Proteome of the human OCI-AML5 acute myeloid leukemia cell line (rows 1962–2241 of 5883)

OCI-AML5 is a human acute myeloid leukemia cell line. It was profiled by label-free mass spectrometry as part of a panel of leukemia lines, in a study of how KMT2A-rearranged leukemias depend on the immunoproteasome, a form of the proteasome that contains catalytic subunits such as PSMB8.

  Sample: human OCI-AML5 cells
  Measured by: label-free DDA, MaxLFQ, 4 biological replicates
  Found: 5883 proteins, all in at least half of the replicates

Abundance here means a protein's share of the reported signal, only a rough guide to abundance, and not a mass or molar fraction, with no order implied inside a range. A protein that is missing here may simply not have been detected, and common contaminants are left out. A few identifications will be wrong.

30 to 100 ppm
gene_name,name
AARSD1,Alanyl-tRNA editing protein Aarsd1
ABCF3,ATP-binding cassette sub-family F member 3
ABI1,Abl interactor 1
ACAA1,"3-ketoacyl-CoA thiolase, peroxisomal"
ACBD3,Golgi resident protein GCP60
ACOX1,Peroxisomal acyl-coenzyme A oxidase 1
ACSL1,Long-chain-fatty-acid--CoA ligase 1
ACSL3,Fatty acid CoA ligase Acsl3
ACY1,Aminoacylase-1
ADA,Adenosine deaminase
ADA2,Adenosine deaminase 2
AFG2A,ATPase family gene 2 protein homolog A
AGK,"Acylglycerol kinase, mitochondrial"
AGO2,Protein argonaute-2
AHCYL1,S-adenosylhomocysteine hydrolase-like protein 1
AKAP1,"A-kinase anchor protein 1, mitochondrial"
AP3M1,AP-3 complex subunit mu-1
APOBR,Apolipoprotein B receptor
APPL1,DCC-interacting protein 13-alpha
ARAP1,"Arf-GAP with Rho-GAP domain, ANK repeat and PH domain-containing protein 1"
ARHGAP25,Rho GTPase-activating protein 25
ARID2,AT-rich interactive domain-containing protein 2
ARRB2,Beta-arrestin-2
ATAD1,Outer mitochondrial transmembrane helix translocase
ATG7,Ubiquitin-like modifier-activating enzyme ATG7
ATL2,Atlastin-2
ATP6V0A2,V-type proton ATPase 116 kDa subunit a 2
ATP6V1H,V-type proton ATPase subunit H
BDH1,"D-beta-hydroxybutyrate dehydrogenase, mitochondrial"
BIRC6,Dual E2 ubiquitin-conjugating enzyme/E3 ubiquitin-protein ligase BIRC6
BPNT1,"3'(2'),5'-bisphosphate nucleotidase 1"
BRCC3,Lys-63-specific deubiquitinase BRCC36
BRD3,Bromodomain-containing protein 3
BRI3BP,BRI3-binding protein
CASP1,Caspase-1
CASP3,Caspase-3
CBL,E3 ubiquitin-protein ligase CBL
CCDC6,Coiled-coil domain-containing protein 6
CD33,Myeloid cell surface antigen CD33
CERS2,Ceramide synthase 2
CHAF1A,Chromatin assembly factor 1 subunit A
CHD7,Chromodomain-helicase-DNA-binding protein 7
CIAO1,Probable cytosolic iron-sulfur protein assembly protein CIAO1
CISD1,CDGSH iron-sulfur domain-containing protein 1
COPS5,COP9 signalosome complex subunit 5
COPS6,COP9 signalosome complex subunit 6
COX7A2,"Cytochrome c oxidase subunit 7A2, mitochondrial"
CTBP2,C-terminal-binding protein 2
CTSH,Pro-cathepsin H
CTSS,Cathepsin S
CWF19L1,CWF19-like protein 1
DAP,Death-associated protein 1
DCAF13,DDB1- and CUL4-associated factor 13
DDI2,Protein DDI1 homolog 2
DDX20,Probable ATP-dependent RNA helicase DDX20
DDX50,ATP-dependent RNA helicase DDX50
DDX54,ATP-dependent RNA helicase DDX54
DGKZ,Diacylglycerol kinase zeta
DHPS,Deoxyhypusine synthase
DHX36,ATP-dependent DNA/RNA helicase DHX36
DNAJA3,"DnaJ homolog subfamily A member 3, mitochondrial"
DNAJC11,DnaJ homolog subfamily C member 11
DNAJC3,DnaJ homolog subfamily C member 3
DNPH1,5-hydroxymethyl-dUMP N-hydrolase
DOHH,Deoxyhypusine hydroxylase
DPF2,Zinc finger protein ubi-d4
DPP9,Dipeptidyl peptidase 9
DR1,Protein Dr1
DSTN,Destrin
DUSP3,Dual specificity protein phosphatase 3
EEF1E1,Eukaryotic translation elongation factor 1 epsilon-1
EEFSEC,Selenocysteine-specific elongation factor
EIF4A2,Eukaryotic initiation factor 4A-II
ELF1,ETS-related transcription factor Elf-1
ELP3,Elongator complex protein 3
ENY2,Transcription and mRNA export factor ENY2
ESF1,ESF1 homolog
EVL,Ena/VASP-like protein
EXOC5,Exocyst complex component 5
EXOSC4,Exosome complex component RRP41
EXOSC7,Exosome complex component RRP42
F5H0B0,
FAF1,FAS-associated factor 1
FAM114A2,Protein FAM114A2
FAM136A,Protein FAM136A
FAM50A,Protein FAM50A
FGD3,"FYVE, RhoGEF and PH domain-containing protein 3"
FIP1L1,Pre-mRNA 3'-end-processing factor FIP1
FKBP15,FK506-binding protein 15
FRG1,Protein FRG1
FTO,Alpha-ketoglutarate-dependent dioxygenase FTO
GABPA,GA-binding protein alpha chain
GAR1,H/ACA ribonucleoprotein complex subunit 1
GATAD2B,Transcriptional repressor p66-beta
GCA,Grancalcin
GCDH,"Glutaryl-CoA dehydrogenase, mitochondrial"
GFUS,GDP-L-fucose synthase
GGCT,Gamma-glutamylcyclotransferase
GLB1,Beta-galactosidase
GNAQ,Guanine nucleotide-binding protein G(q) subunit alpha
GNL2,Nucleolar GTP-binding protein 2
GOLGA3,Golgin subfamily A member 3
GOLPH3,Golgi phosphoprotein 3
GPD1L,Glycerol-3-phosphate dehydrogenase 1-like protein
GPKOW,G-patch domain and KOW motifs-containing protein
GRIPAP1,GRIP1-associated protein 1
GSDMD,Gasdermin-D
GTF3C1,General transcription factor 3C polypeptide 1
HCCS,Holocytochrome c-type synthase
HDDC2,5'-deoxynucleotidase HDDC2
HEBP2,Heme-binding protein 2
HECTD1,E3 ubiquitin-protein ligase HECTD1
HGS,Hepatocyte growth factor-regulated tyrosine kinase substrate
HIBCH,"3-hydroxyisobutyryl-CoA hydrolase, mitochondrial"
HMBS,Porphobilinogen deaminase
HMGN5,High mobility group nucleosome-binding domain-containing protein 5
HSDL2,Hydroxysteroid dehydrogenase-like protein 2
IKBKB,Inhibitor of nuclear factor kappa-B kinase subunit beta
IKBKG,NF-kappa-B essential modulator
INF2,Inverted formin-2
INPPL1,"Phosphatidylinositol 3,4,5-trisphosphate 5-phosphatase 2"
INTS1,Integrator complex subunit 1
IPO11,Importin-11
IRF2BP1,Interferon regulatory factor 2-binding protein 1
ITGA5,Integrin alpha-5
KBTBD11,Kelch repeat and BTB domain-containing protein 11
LAMTOR1,Ragulator complex protein LAMTOR1
LAS1L,Ribosomal biogenesis protein LAS1L
LSM14A,Protein LSM14 homolog A
MAVS,Mitochondrial antiviral-signaling protein
METTL13,eEF1A lysine and N-terminal methyltransferase
METTL3,N(6)-adenosine-methyltransferase catalytic subunit METTL3
MFAP1,Microfibrillar-associated protein 1
MIPEP,Mitochondrial intermediate peptidase
MIX23,Protein MIX23
MORC3,MORC family CW-type zinc finger protein 3
MPG,DNA-3-methyladenine glycosylase
MPP1,55 kDa erythrocyte membrane protein
MPST,3-mercaptopyruvate sulfurtransferase
MRPL1,Large ribosomal subunit protein uL1m
MRPL50,Large ribosomal subunit protein mL50
MRPL9,Large ribosomal subunit protein bL9m
MRPS31,Small ribosomal subunit protein mS31
MRPS34,Small ribosomal subunit protein mS34
MT2A/MT1G,Metallothionein-2
MTA1,Metastasis-associated protein MTA1
MTOR,Serine/threonine-protein kinase mTOR
MYDGF,Myeloid-derived growth factor
MYG1,MYG1 exonuclease
MYO9B,Unconventional myosin-IXb
NCOA5,Nuclear receptor coactivator 5
NDC80,Kinetochore protein NDC80 homolog
NDUFAF2,NADH dehydrogenase [ubiquinone] 1 alpha subcomplex assembly factor 2
NDUFC2/NDUFC2-KCTD14,NADH dehydrogenase [ubiquinone] 1 subunit C2
NEDD8,NEDD8 ubiquitin like modifier
NMD3,60S ribosomal export protein NMD3
NUBP2,Cytosolic Fe-S cluster assembly factor NUBP2
NUP35,Nucleoporin NUP35
OSBPL8,Oxysterol-binding protein-related protein 8
OSGEP,tRNA N6-adenosine threonylcarbamoyltransferase
OXR1,Oxidation resistance protein 1
P3H1,Prolyl 3-hydroxylase 1
PAF1,RNA polymerase II-associated factor 1 homolog
PAG1,Phosphoprotein associated with glycosphingolipid-enriched microdomains 1
PARN,Poly(A)-specific ribonuclease PARN
PDHX,"Pyruvate dehydrogenase protein X component, mitochondrial"
PDXDC1,Pyridoxal-dependent decarboxylase domain-containing protein 1
PEX19/DCAF8,Peroxisomal biogenesis factor 19
PGRMC1,Membrane-associated progesterone receptor component 1
PICALM,Phosphatidylinositol-binding clathrin assembly protein
PIK3R4,Phosphoinositide 3-kinase regulatory subunit 4
PITPNA,Phosphatidylinositol transfer protein alpha isoform
PLOD3,Multifunctional procollagen lysine hydroxylase and glycosyltransferase LH3
PMM2,Phosphomannomutase 2
POLD2,DNA polymerase delta subunit 2
POLDIP2,Polymerase delta-interacting protein 2
POLE3,DNA polymerase epsilon subunit 3
POLR1B,DNA-directed RNA polymerase I subunit RPA2
POLR2C,DNA-directed RNA polymerase II subunit RPB3
POR,NADPH--cytochrome P450 reductase
PPIH,Peptidyl-prolyl cis-trans isomerase H
PPIP5K2,Inositol hexakisphosphate and diphosphoinositol-pentakisphosphate kinase 2
PPP1R10,Serine/threonine-protein phosphatase 1 regulatory subunit 10
PPP1R2/PPP1R2B,Protein phosphatase inhibitor 2
PPP2R5D,Serine/threonine-protein phosphatase 2A 56 kDa regulatory subunit delta isoform
PSMD10,26S proteasome non-ATPase regulatory subunit 10
PSMD5,26S proteasome non-ATPase regulatory subunit 5
PSME3IP1,PSME3-interacting protein
PTPN1,Tyrosine-protein phosphatase non-receptor type 1
PXK,PX domain-containing protein kinase-like protein
RAB11FIP1,Rab11 family-interacting protein 1
RAB31,Ras-related protein Rab-31
RAB44,Ras-related protein Rab-44
RABEP1,Rab GTPase-binding effector protein 1
RABGGTA,Geranylgeranyl transferase type-2 subunit alpha
RAD23A,UV excision repair protein RAD23 homolog A
RBM22,Pre-mRNA-splicing factor RBM22
RBM26,RNA-binding protein 26
RBM27,RNA-binding protein 27
RBM34,RNA-binding protein 34
RBM6,RNA-binding protein 6
RCN1,Reticulocalbin-1
RCOR1,REST corepressor 1
RDX,Radixin
RECQL5,ATP-dependent DNA helicase Q5
RELA,RELA protein
REPS1,RalBP1-associated Eps domain-containing protein 1
RFTN1,Raftlin
RHOT2,Mitochondrial Rho GTPase 2
RMC1,Regulator of MON1-CCZ1 complex
RPF2,Ribosome production factor 2 homolog
RPL22L1,Ribosomal protein eL22-like
RPRD1B,Regulation of nuclear pre-mRNA domain-containing protein 1B
RRP15,RRP15-like protein
SASH3,SAM and SH3 domain-containing protein 3
SCAF4,SR-related and CTD-associated factor 4
SCAF8,SR-related and CTD-associated factor 8
SCAMP1,Secretory carrier-associated membrane protein 1
SCFD1,Sec1 family domain-containing protein 1
SDAD1,Protein SDA1 homolog
SEC24D,Protein transport protein Sec24D
SEH1L,Nucleoporin SEH1
SETD3,Actin-histidine N-methyltransferase
SFXN3,Sideroflexin-3
SHTN1,Shootin-1
SKIC3,Superkiller complex protein 3
SLC1A4,Neutral amino acid transporter A
SMNDC1,Survival of motor neuron-related-splicing factor 30
SMPD4,Sphingomyelin phosphodiesterase 4
SNRPF,Small nuclear ribonucleoprotein F
SPC24,Kinetochore protein Spc24
SPTLC1,Serine palmitoyltransferase 1
SRGAP2,SLIT-ROBO Rho GTPase-activating protein 2
STIM1,Stromal interaction molecule 1
STRBP,Spermatid perinuclear RNA-binding protein
STUB1,E3 ubiquitin-protein ligase CHIP
SUGP2,SURP and G-patch domain-containing protein 2
SYNE3,Nesprin-3
TASOR,Protein TASOR
TBC1D15,TBC1 domain family member 15
TBL2,Transducin beta-like protein 2
TERF2IP,Telomeric repeat-binding factor 2-interacting protein 1
TEX10,Testis-expressed protein 10
TFIP11,Tuftelin-interacting protein 11
TIA1,Cytotoxic granule associated RNA binding protein TIA1
TIMM9,Mitochondrial import inner membrane translocase subunit Tim9
TKFC,Triokinase/FMN cyclase
TM9SF3,Transmembrane 9 superfamily member 3
TMA7,Translation machinery-associated protein 7
TMCO1,Calcium load-activated calcium channel
TMED2,Transmembrane emp24 domain-containing protein 2
TMEM214,Transmembrane protein 214
TNS3,Tensin-3
TRAPPC3,Trafficking protein particle complex subunit 3
TRIP13,Pachytene checkpoint protein 2 homolog
TUBGCP3,Gamma-tubulin complex component 3
TXN2,"Thioredoxin, mitochondrial"
UBA5,Ubiquitin-like modifier-activating enzyme 5
UBE3A,Ubiquitin-protein ligase E3A
UBR7,Putative E3 ubiquitin-protein ligase UBR7
UFM1,Ubiquitin-fold modifier 1
UPF2,Regulator of nonsense transcripts 2
UQCR10,Cytochrome b-c1 complex subunit 9
UTP15,U3 small nucleolar RNA-associated protein 15 homolog
UTP18,U3 small nucleolar RNA-associated protein 18 homolog
UTP6,U3 small nucleolar RNA-associated protein 6 homolog
VPS26B,Vacuolar protein sorting-associated protein 26B
VPS4A,Vacuolar protein sorting-associated protein 4A
VWA8,von Willebrand factor A domain-containing protein 8
WASHC4,WASH complex subunit 4
WDR46,WD repeat-containing protein 46
WDR5,WD repeat-containing protein 5
WDR77,Methylosome protein WDR77
WNK1,Serine/threonine-protein kinase WNK1
XRCC1,DNA repair protein XRCC1
YME1L1,ATP-dependent zinc metalloprotease YME1L1
ZC3H14,Zinc finger CCCH domain-containing protein 14
ZMYM3,Zinc finger MYM-type protein 3
ZNF598,E3 ubiquitin-protein ligase ZNF598
ZNRD2,Protein ZNRD2